Stard10, START domain-containing protein 10, Mus musculus [Q9JMD3]

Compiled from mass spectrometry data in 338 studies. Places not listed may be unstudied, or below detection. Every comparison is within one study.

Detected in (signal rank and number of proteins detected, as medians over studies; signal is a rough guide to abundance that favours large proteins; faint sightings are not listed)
• large intestine; rank 360 of 7300 (1 study)
• Paneth cells (Mus musculus with Salmonella enterica); rank 300 of 4600 (1 study)
• Paneth cells; rank 300 of 4600 (1 study)
• liver; rank 400 of 4300 (99 studies, middle half 280 to 600)
• primary hepatocytes; rank 440 of 4900 (2 studies, 360 to 510)
• stomach; rank 610 of 7700 (3 studies, 520 to 1900)
• hepatocytes; rank 570 of 3900 (5 studies, 130 to 1500)
• intestinal epithelial cells; rank 840 of 7300 (1 study)
• proximal colon; rank 820 of 5900 (1 study)
• distal colon; rank 880 of 6000 (1 study)
• left atrium; rank 930 of 5300 (2 studies, 670 to 1200)
• right atrium; rank 960 of 5500 (2 studies, 600 to 1300)
• iKras PDAC cells; rank 940 of 5100 (1 study)
• pancreas; rank 1100 of 7000 (3 studies, 840 to 1400)
• pancreatic islets; rank 1000 of 5700 (6 studies, 720 to 1300)
• lens fiber cells; rank 660 of 2300 (1 study)
• midbrain; rank 1000 of 5100 (1 study)
• lung adenocarcinoma cells; rank 1100 of 5500 (1 study)
• prostate; rank 830 of 3100 (2 studies)
• Hepa 1-6 cells; rank 1200 of 6100 (2 studies, 330 to 2100)
• AML12 cells; rank 1000 of 4100 (3 studies, 500 to 1000)
• sublingual gland; rank 1000 of 3900 (1 study)
• reticulocytes; rank 760 of 2000 (1 study)
• submandibular gland; rank 1100 of 3900 (1 study)
• cortex; rank 1500 of 6700 (1 study)
• sperm; rank 1200 of 4200 (3 studies, 1000 to 1400)
• small cell lung cancer cells; rank 1400 of 5700 (1 study)
• pancreatic cancer cells; rank 1500 of 7100 (1 study)
• small intestine; rank 1400 of 6000 (2 studies, 850 to 2000)
• colonic mucus; rank 720 of 1500 (1 study)
• kidney; rank 1300 of 5100 (23 studies, middle half 1200 to 1900)
• kidney tubules; rank 1500 of 6100 (2 studies, 1400 to 1600)
• lacrimal gland; rank 730 of 1500 (1 study)
• cecum; rank 1300 of 4200 (1 study)
• gastric epithelial cells; rank 1300 of 4400 (1 study)
• kidney cortex; rank 840 of 1700 (1 study)
• ileum; rank 1700 of 6100 (1 study)
• alveolar type 2 cells; rank 1300 of 3700 (1 study)
• colon; rank 1300 of 3400 (11 studies, middle half 850 to 1600)
• tear fluid; rank 820 of 1300 (2 studies, 580 to 1100)
• blastocyst; rank 1500 of 4300 (4 studies, 480 to 2100)
• saliva; rank 1300 of 2700 (1 study)
• sciatic nerve; rank 2000 of 6400 (5 studies, 1400 to 2800)
• olfactory bulb; rank 1500 of 3600 (3 studies, 1300 to 2300)
• lung; rank 2000 of 6300 (14 studies, middle half 1800 to 2500)
• spleen; rank 2300 of 8100 (7 studies, 1900 to 3200)
• neural retina; rank 1900 of 5300 (1 study)
• intestinal organoids; rank 1800 of 4600 (3 studies, 1600 to 2900)
• spinal cord; rank 1600 of 3500 (3 studies, 1200 to 2800)
• dorsal root ganglion; rank 2500 of 8800 (2 studies, 2200 to 2800)
• testis; rank 2500 of 8500 (4 studies, 1900 to 4500)
• reprogrammed hepatocytes; rank 1700 of 3800 (1 study)
• paw skin; rank 2200 of 6900 (2 studies, 1900 to 2600)
• RIL-175 cells; rank 1200 of 1900 (1 study)
• pancreatic epithelial cells; rank 2000 of 5400 (1 study)
• intestine; rank 2400 of 7600 (3 studies, 1800 to 4100)
• retina; rank 1900 of 4500 (10 studies, middle half 1700 to 2300)
• hepatoma cells; rank 2600 of 8600 (1 study)
• pancreatic cancer organoids; rank 2000 of 5100 (1 study)
• small intestine epithelium; rank 1900 of 4200 (2 studies, 1600 to 2100)
• peripheral nerve; rank 1600 of 2900 (1 study)
• heart; rank 2000 of 4700 (11 studies, middle half 1700 to 2800)
• abscess interface (Mus musculus with Staphylococcus aureus); rank 1400 of 2200 (1 study)
• lung tumor-derived cells; rank 1200 of 1800 (1 study)
• forebrain; rank 2600 of 7600 (1 study)
• granulosa cells; rank 1700 of 3200 (1 study)
• jejunum; rank 2200 of 5400 (3 studies, 1800 to 3200)
• cerebellum; rank 2400 of 6300 (6 studies, 1200 to 3500)
• gonadal adipose tissue; rank 2400 of 6400 (1 study)
• epididymal white adipose tissue; rank 2400 of 5900 (2 studies, 1900 to 2800)
• thoracic aorta; rank 2800 of 7900 (1 study)
• intestinal crypts; rank 1900 of 3800 (2 studies, 1800 to 2000)
• mammary tumor cells; rank 1600 of 2700 (1 study)
• hypothalamus; rank 2600 of 6700 (4 studies, 870 to 3700)
• bone marrow; rank 2800 of 7600 (2 studies, 1700 to 3900)
• striatum; rank 2500 of 5700 (7 studies, 940 to 4700)
• podocytes; rank 2900 of 7400 (1 study)
• LM3 cells; rank 2600 of 5800 (1 study)
• nucleus accumbens; rank 2500 of 5400 (1 study)
• cerebrospinal fluid; rank 1800 of 2800 (1 study)
• glomerulus; rank 2700 of 6100 (3 studies, 2000 to 3300)
• colon epithelial cells; rank 2700 of 5800 (4 studies, 1800 to 3700)
• brain; rank 2900 of 6600 (21 studies, middle half 2300 to 3500)
• frontal cortex; rank 2600 of 5400 (2 studies, 2400 to 2800)
• round spermatids; rank 2600 of 5200 (1 study)
• astrocytes; rank 3100 of 6800 (2 studies, 3000 to 3200)
• hematopoietic progenitor cells; rank 3000 of 6600 (1 study)
• lung fibroblasts; rank 3200 of 7100 (1 study)
• cerebral cortex; rank 3100 of 6800 (5 studies, 2400 to 4800)
• hippocampus; rank 2900 of 5400 (10 studies, middle half 1900 to 3700)
• MIN6 cells; rank 3100 of 5600 (2 studies, 2100 to 4100)
• thalamus; rank 3900 of 8800 (1 study)
• soleus muscle; rank 2900 of 4800 (3 studies, 2500 to 3300)
• skeletal muscle; rank 2900 of 4600 (3 studies, 2300 to 4900)
• kidney medullary cells; rank 2900 of 4200 (1 study)
• neuroblastoma tumor; rank 4000 of 8200 (2 studies, 3100 to 4900)
• prefrontal cortex; rank 3300 of 5600 (2 studies, 2500 to 4200)
• heart left ventricle; rank 3200 of 5100 (1 study)
• blood myeloid cells; rank 3500 of 6000 (1 study)
• natural killer cells; rank 3100 of 4600 (1 study)
• B cells; rank 3600 of 6000 (1 study)
• visceral adipose tissue; rank 3700 of 6300 (2 studies, 1700 to 5700)
• ovary; rank 4100 of 7900 (1 study)
• subcutaneous adipose tissue; rank 3700 of 6200 (2 studies, 1800 to 5600)
• MH22a cells; rank 3700 of 6300 (1 study)
• thymus; rank 4200 of 7900 (2 studies, 4100 to 4400)
• left ventricle; rank 3400 of 5200 (2 studies, 3100 to 3800)
• right ventricle; rank 3400 of 4900 (1 study)
• subcutaneous white adipose tissue; rank 4100 of 7100 (2 studies, 4000 to 4200)
• colon epithelium (Mus musculus with Citrobacter rodentium); rank 3900 of 6300 (1 study)
• kidney glomerulus; rank 4700 of 8800 (1 study)
• brain endothelial cells; rank 4300 of 7200 (1 study)
• embryonic fibroblasts; rank 4100 of 6300 (2 studies, 2400 to 5700)
• diaphragm; rank 4100 of 6100 (1 study)
• adipose tissue; rank 4400 of 6500 (1 study)
• brown adipose tissue; rank 4700 of 7000 (2 studies, 4000 to 5400)
• anterior presomitic mesoderm; rank 5100 of 7500 (1 study)
• posterior presomitic mesoderm; rank 5100 of 7400 (1 study)
• somites; rank 5400 of 7800 (1 study)
• glomeruli; rank 6700 of 9700 (1 study)

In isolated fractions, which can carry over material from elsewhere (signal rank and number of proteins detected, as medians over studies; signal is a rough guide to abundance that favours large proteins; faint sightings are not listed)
• blood plasma, extracellular vesicles; rank 90 of 1500 (1 study)
• liver, cytoplasm; rank 330 of 6600 (1 study)
• liver, membranes; rank 310 of 3500 (1 study)
• liver, extracellular vesicles; rank 270 of 1400 (1 study)
• hepatocytes, culture medium; rank 390 of 1400 (1 study)
• liver, post-nuclear supernatant; rank 670 of 3800 (1 study)
• liver, nuclear extract; rank 1000 of 6500 (1 study)
• liver, mitochondria; rank 720 of 2700 (1 study)
• primary hepatocytes, culture medium; rank 780 of 2900 (1 study)
• brain and spinal cord, myelin; rank 1000 of 4400 (1 study)
• kidney, nuclear extract; rank 2000 of 7200 (1 study)

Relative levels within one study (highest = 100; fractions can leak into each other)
• left atrium 100, right atrium 99, right ventricle 3, left ventricle 1
• liver 100, kidney 22, brain 8
• blastocyst 100, late 2-cell embryo 27, late 1-cell embryo 22, 8-cell embryo 16, down to morula 13
• cerebellum 100, cerebral cortex 41
• liver 100, kidney 23, brain 18
• liver 100, large intestine 32, kidney 27, stomach 25, down to subcutaneous white adipose tissue 2
• sciatic nerve 100, dorsal spinal cord 64, dorsal root ganglion 52, paw skin 40
• cerebellum 100, striatum 89, olfactory bulb 86, tectum 81, down to hippocampus 29

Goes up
• blastocysts from C57BL/6J female x PWK/PhJ male mice, cultured in vitro from 8-cell embryos vs full-grown oocytes of C57BL/6J female mice | blastocyst vs full-grown oocyte | quantified only in Blastocyst (n=2)
• single pre-implantation mouse embryos | mTOR inhibitor (2 days) vs normal E4.5 | 1.8× (n=5)
• brain of C57BL/6J mice | 4 weeks vs 1 week of age | 2.7× (n=9)
• mouse CD8 T cells activated and expanded in culture for 8 days | SGC-0946 vs DMSO | quantified only in SGC-0946 (n=4)
• cultured mouse keratinocytes co-cultured with dermal fibroblasts | Foxn1 overexpression vs GFP control, both in normoxia | 1.5×
• kidney of C57BL/6J mice | 4 weeks vs 1 week of age | 1.6× (n=10)
• whole lenses of postnatal day 30 C57BL/6J mice vs whole lenses of postnatal day 1 C57BL/6J mice | postnatal day 30 vs postnatal day 1, wild type | 2.8× (n=3)
• Lin-negative leukemia stem cells sorted from spleens of leukemic mice | Slc6a6 (TauT) knockout vs wild type | 2.5× (n=5)
• liver of C57BL/6J mice | 4 weeks vs 1 week of age | 1.6× (n=10)
• sciatic nerve of C57BL/6J mice | 14-week-old vs 4-week-old females | 1.9× (n=3)

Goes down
• primary B cells from mouse lymph nodes, activated in culture | LPS + IL-4 stimulation vs naive | 8.4× (n=3)
• primary B cells from mouse lymph nodes | activated vs naive | quantified only in Naive (n=3)
• CD19+ B cells sorted from lymph nodes of adult C57BL/6 mice | LPS and IL-4 (24 h) vs naive | 2.5× (n=3)
• B cells purified from lymph nodes of adult C57BL/6 mice | anti-CD40 (40 h) vs naive | 1.9× (n=3)
• B cells purified from lymph nodes of adult C57BL/6 mice | anti-CD40 + IL-4 (40 h) vs naive | 8× (n=3)
• B cells purified from lymph nodes of adult C57BL/6 mice | anti-IgM (40 h) vs naive | 5.6× (n=3)
• B cells purified from lymph nodes of adult C57BL/6 mice | anti-IgM + anti-CD40 + IL-4 (40 h) vs naive | 16× (n=3)
• B cells purified from lymph nodes of adult C57BL/6 mice | anti-IgM + IL-4 (40 h) vs naive | 12× (n=3)
• cytoplasmic fraction of bone marrow cells from INR leukemic mice co-cultured with bone marrow endothelial cells | Compound 27 Elovl1 inhibitor (5 days) vs vehicle | 1.6× (n=3)
• EpCAM+ colonic epithelial cells sorted from distal colon of C57BL/6 mice | wild-type C. rodentium-attached cells (6 dpi) vs uninfected | 2.5× (n=3)
• EpCAM+ colonic epithelial cells sorted from distal colon of C57BL/6 mice | CRM12 C. rodentium-attached cells (6 dpi) vs uninfected | 2.4× (n=3)
• EpCAM+ colonic epithelial cells sorted from distal colon of C57BL/6 mice | C. rodentium-attached vs non-attached cells, wild-type infection at 6 dpi | 1.4× (n=3)
• corpus callosum of mice | lysolecithin lesion at 7 dpi vs no injection | quantified only in 0 dpi control (n=4)
• intestinal epithelial cells isolated from the colon of mice | wild-type Citrobacter rodentium infection vs uninfected | 1.6× (n=2)
• kidney of adult mice | unilateral ureteral obstruction vs sham operation | 9× (n=5)
• mitochondria isolated from liver of adult C3H/HeJ mice | DEN-induced tumor vs nontumor tissue of DEN-treated mice | 1.9× (n=9)
• livers of adult female mice after 24 h fasting | hepatocyte Tsc1 knockout vs wild type | 1.3× (n=4)
• livers of adult female mice after 24 h fasting | hepatocyte Tsc1 knockout with RagA GTP vs wild type | 1.4× (n=4)
• liver of mice | liver-specific Lonp1 knockout vs wild type | 1.5× (n=3)
• mouse lung tumor-derived cells expressing Eml4-Alk variant 1 | alectinib vs DMSO | quantified only in V1 DMSO (n=4)
• mouse lung tumor-derived cells expressing Eml4-Alk variant 1 | lorlatinib vs DMSO | quantified only in V1 DMSO (n=4)
• YFP-high sorted Purkinje neurons of mice | Mfn2 knockout vs control, at 8 weeks | 2.6× (n=3)
• sorted blood reticulocytes of mice | Maea conditional knockout (Vav1-Cre) vs wild type | 1.3× (n=2)
• tears of adult female mice | corneal abrasion (18 h) vs basal, in Pax6+/+ mice | 1.7× (n=5)
• testis of six-week-old male C57 mice | NHWD870 (4 mg/kg, 3 weeks) vs untreated | 1.4× (n=3)

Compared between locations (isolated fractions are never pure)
• extracellular vesicles from mouse 4T1 breast cancer cells | MoVes vs small EVs | 1.7× lower (n=3)
• extracellular vesicles from mouse 4T1 breast cancer cells | MoVes vs large EVs | 2× lower (n=3)
• Mus musculus | isolated brain endothelial cells vs full brain tissue | 3.3× lower (n=4)
• Mus musculus | kidney vs brain | 2.8× higher (n=2)
• Mus musculus nuclear extract | kidney vs liver, ZT4 | 2.6× lower (n=3)
• Mus musculus nuclear extract | kidney vs liver, ZT7 | 3.2× lower (n=3)
• Mus musculus nuclear extract | kidney vs liver, ZT10 | 6.9× lower (n=3)
• heart tissue of mice | left atrium vs left ventricle | 42× higher (n=3)
• Mus musculus | liver vs brain | 13× higher (n=2)
• Mus musculus | liver vs brain | 5.6× higher (n=2)
• Mus musculus membranes | lung vs liver | quantified only in Liver untreated (n=3)
• Mus musculus nuclear extract | lung vs liver, ZT7 | 5.5× lower (n=3)
• Mus musculus nuclear extract | lung vs liver, ZT10 | 16× lower (n=3)
• Mus musculus | outer nuclear layer vs photoreceptor segments, in control mice | 1.6× lower (n=6)
• heart tissue of mice | right atrium vs right ventricle | 35× higher (n=3)

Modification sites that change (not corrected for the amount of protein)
• S21 phosphorylation (Q9JMD3): liver of mice | long-acting glucagon analogue vs vehicle, chow diet | 3.7× higher (n=4)
• S284 phosphorylation (Q9JMD3): mouse embryonic stem cells (E14TG2a) differentiated towards epiblast-like cells | 72 h of epiblast-like cell induction vs untreated | 6.6× higher (n=4)